Sentrin-specific protease 8 (SENP8) in Homo sapiens

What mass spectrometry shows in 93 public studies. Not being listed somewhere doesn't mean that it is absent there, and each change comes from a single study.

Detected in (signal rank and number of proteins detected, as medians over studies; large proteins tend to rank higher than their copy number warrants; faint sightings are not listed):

• 2-cell embryo — #1200 of 6100 (1 study)
• germinal vesicle oocytes — #1300 of 6000 (1 study)
• articular chondrocytes — #2200 of 7200 (1 study)
• blood — #1500 of 3400 (1 study)
• prostate tumor orthograft (Homo sapiens with Mus musculus) — #1600 of 3000 (1 study)
• oocytes — #1300 of 1900 (1 study)
• sperm — #2400 of 5400 (2 studies, 1400 to 3300)
• frontal cortex — #2700 of 5500 (2 studies, 1900 to 3600)
• skeletal muscle — #2200 of 3500 (2 studies, 1200 to 3200)
• hepatocytes — #2500 of 4100 (1 study)
• heart left ventricle — #3200 of 6800 (2 studies, 2700 to 3700)
• interventricular septum — #3000 of 5400 (1 study)
• iPSC-derived midbrain progenitor cells — #3400 of 6700 (1 study)
• brain organoids (Homo sapiens with Oropouche virus) — #3100 of 5200 (1 study)
• myocardium — #3400 of 6000 (1 study)
• pancreatic islets — #3700 of 6900 (1 study)
• kidney tubular epithelial cells — #4300 of 9200 (1 study)
• liver — #3800 of 7000 (3 studies, 2300 to 5000)
• left ventricle — #3700 of 6100 (2 studies, 2900 to 4400)
• left atrium — #3400 of 5300 (1 study)
• COR-L24 cells — #4300 of 8500 (1 study)
• MCF-7 cells — #3500 of 5400 (3 studies, 1800 to 4500)
• right atrium — #3500 of 5300 (1 study)
• HEK293T cells (Homo sapiens with Severe acute respiratory syndrome coronavirus 2) — #3600 of 5200 (1 study)
• HCT116 cells — #3900 of 5900 (4 studies, 2700 to 5900)
• HEK293 cells — #4300 of 7300 (3 studies, 2700 to 5600)
• kidney cortex — #4000 of 6200 (1 study)
• cardiac organoids — #4200 of 6600 (1 study)
• induced neurons — #4600 of 8000 (2 studies, 3300 to 5900)
• BT-474 cells — #4700 of 8000 (2 studies, 4000 to 5300)
• LS180 cells — #5400 of 11000 (1 study)
• induced pluripotent stem cells — #4800 of 8100 (3 studies, 1400 to 5900)
• SaOS-2 cells — #4600 of 7000 (1 study)
• exocrine pancreas — #4500 of 6700 (1 study)
• Flp-In 293 cells — #4800 of 7700 (1 study)
• LNCaP cells — #5200 of 8800 (1 study)
• OECM-1 cells — #4500 of 6700 (1 study)
• HEK293T cells — #4900 of 7600 (6 studies, 3600 to 6000)
• A549 cells (Homo sapiens with Influenza A virus) — #4900 of 7300 (2 studies, 3800 to 6000)
• HFFF-TERT fibroblasts (Homo sapiens with Human betaherpesvirus 5) — #5100 of 7800 (1 study)
• EBC-1 cells — #4900 of 7100 (1 study)
• Ewing sarcoma cells — #5000 of 7300 (1 study)
• HAP1 cells — #5100 of 7600 (3 studies, 4600 to 5600)
• mesenchymal stem cells — #5200 of 7500 (1 study)
• TT cells — #5400 of 8100 (1 study)
• prefrontal cortex — #5600 of 8500 (1 study)
• iPSC-derived macrophages — #5800 of 9100 (1 study)
• colorectal tumor — #6200 of 10000 (1 study)
• Merkel cell carcinoma xenograft tumor (Homo sapiens with Mus musculus) — #6400 of 11000 (1 study)
• trophectoderm-like cells — #5800 of 8600 (1 study)
• T-REx-293 cells — #6200 of 8900 (1 study)
• NCI-H660 cells — #6400 of 9500 (1 study)
• prostate cancer cells — #6600 of 9600 (1 study)
• iPSC-derived cardiomyocytes — #7100 of 11000 (1 study)

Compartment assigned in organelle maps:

• cytosol — NCI-H1975 cells, HEK293 cells, SGBS adipocytes, iNeurons

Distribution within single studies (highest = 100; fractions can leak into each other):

• MCF7 cells 100, HCC1569 cells 77, LCC2 cells 76, HCC70 cells 50, down to HCC1187 cells 20
• T47D cells 100, MCF7 cells 88, HCC1419 cells 80, MDA-MB-157 cells 67, down to BT-20 cells 39
• SUM185PE cells 100, MDA-MB-231 cells 92, HCC1599 cells 88, HCC1937 cells 73, down to BT-549 cells 37
• MOLT-13 cells 100, MOLT-14 cells 96, COG-LL-317 cells 89, KARPAS-45 cells 88, down to MHH-CALL-3 cells 32
• COR-L24 cells 100, TT cells 43, KYSE-270 cells 2

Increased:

• human A431 epidermoid carcinoma cells | gefitinib (48 h) vs untreated, both with control siRNA | 1.3-fold (n=3)
• human neural stem cells differentiated in culture for 14 days vs human neural stem cells in culture | 14 days of differentiation (PBS) vs undifferentiated | quantified only in PBS (n=3)
• embryoid bodies differentiated from human H9 embryonic stem cells vs human H9 embryonic stem cells | embryoid body differentiation vs undifferentiated stem cells | 1.3-fold (n=3)
• human HCC827 lung adenocarcinoma cells | gefitinib-resistant HCC827/GR vs parental HCC827 | 1.6-fold (n=3)
• NP-40-insoluble fraction of human IMR90 lung fibroblasts | replicative senescent vs proliferative, both ATP-supplemented | 1.8-fold (n=4)
• proliferative early-passage human IMR90 lung fibroblasts | Inflachromene (5 days) vs untreated | 1.6-fold (n=3)
• H9 human embryonic stem cells differentiating into induced neurons by NGN2 induction | day 2 vs day 0 of neuronal differentiation | 1.4-fold (n=2)
• H9 human embryonic stem cells differentiating into induced neurons by NGN2 induction | day 4 vs day 0 of neuronal differentiation | 1.6-fold (n=2)
• H9 human embryonic stem cells differentiating into induced neurons by NGN2 induction | day 6 vs day 0 of neuronal differentiation | 1.6-fold (n=2)
• H9 human embryonic stem cells differentiating into induced neurons by NGN2 induction | day 8 vs day 0 of neuronal differentiation | 1.9-fold (n=2); this study has 2 more such comparisons
• human MDA-MB-231 breast cancer cells | palbociclib (7 days) vs DMSO, in serum-containing medium | 1.3-fold (n=2)
• human MDA-MB-231 breast cancer cells | palbociclib (7 days) vs DMSO, serum-free medium for the last 24 h | 1.4-fold (n=3)
• human ReNcell neural stem cells differentiated into neurons | day 3 vs day 0 of neuronal induction, 2D culture | 1.6-fold (n=2)
• human ReNcell neural stem cells differentiated into neurons | day 8 vs day 0 of neuronal induction, 2D culture | 1.9-fold (n=2)
• human ReNcell neural stem cells differentiated into neurons | day 18 vs day 0 of neuronal induction, 2D culture | 2.1-fold (n=2)
• human ReNcell neural stem cells differentiated into neurons | day 18 vs day 0 of neuronal induction, 3D culture | 1.4-fold (n=2)
• in vitro differentiated human SGBS adipocytes | 10 µM TBBPS vs DMSO (8 days) | 1.5-fold (n=4)

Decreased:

• human HEK293T cells | chronic heat stress 39 °C for 4 days vs 37 °C, wild type | 1.6-fold (n=3)
• human HepG2 hepatoma cells | diclofenac vs DMSO vehicle | 1.7-fold (n=3)
• human HFFF-TERT fibroblasts | MG132 (from 2 h after infection) vs no MG132, in vaccinia virus infection at 12 h | 1.6-fold (n=3)
• human Ff-I01 iPSCs differentiated into hepatocyte-like cells in 2D culture | day 7 of differentiation vs day 0 iPSCs | 2.2-fold (n=3)
• human Ff-I01 iPSCs differentiated into hepatocyte-like cells in 2D culture | day 9 of differentiation vs day 0 iPSCs | 1.6-fold (n=3)
• human Ff-I01 iPSCs differentiated into hepatocyte-like cells in 2D culture | day 13 of differentiation vs day 0 iPSCs | 2-fold (n=3)
• human Ff-I01 iPSCs differentiated into hepatocyte-like cells in 2D culture | day 17 of differentiation vs day 0 iPSCs | 5-fold (n=2)
• human Ff-I01 iPSCs differentiated into hepatocyte-like cells in 2D culture | day 21 of differentiation vs day 0 iPSCs | 2.5-fold (n=3)
• human MCF-7 breast cancer cells FACS-sorted from 3D spheroids | co-culture with neural progenitor cells vs spheroids alone | 2-fold (n=4)
• human UM-Chor1 chordoma cells expressing Cas9 | TBXT-inhibiting DARPin D4 vs control DARPin E3_5, both with non-targeting sgRNA | 2.4-fold (n=3)
• human UM-Chor1 chordoma cells expressing Cas9 | TBXT-inhibiting DARPin D4 vs control DARPin E3_5, both with IGFBP3 knockout | 2.4-fold (n=3)

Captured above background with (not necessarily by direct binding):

• StcE E447D mucin pull-downs from human Capan-2 pancreatic cancer cell lysate vs human Capan-2 pancreatic cancer cell lysate | StcE E447D pull-down vs unenriched lysate | 15-fold (n=3)

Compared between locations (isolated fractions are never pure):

• Homo sapiens CD4+ T cells | membrane/organelle fraction vs cytosol, resting cells | 6.3-fold lower (n=3)